# Mak (Serine/threonine-protein kinase MAK), Mus musculus

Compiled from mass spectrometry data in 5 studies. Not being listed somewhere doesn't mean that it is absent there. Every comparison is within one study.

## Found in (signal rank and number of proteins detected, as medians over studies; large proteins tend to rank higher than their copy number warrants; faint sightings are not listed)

• retina  #3300 of 7300 (1 study)
• muscle stem cells  #3800 of 6900 (1 study)
• round spermatids  #4400 of 7000 (1 study)
• IMG microglial cells  #5100 of 7300 (1 study)

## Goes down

• smooth muscle Srf knockout vs Cre-negative control, in whole aorta of Srf-floxed mice treated with tamoxifen: 1.6-fold (n=6)
• round spermatids vs late diplotene spermatocytes, in sorted male germ cells from mouse testis: 1.6-fold (n=3)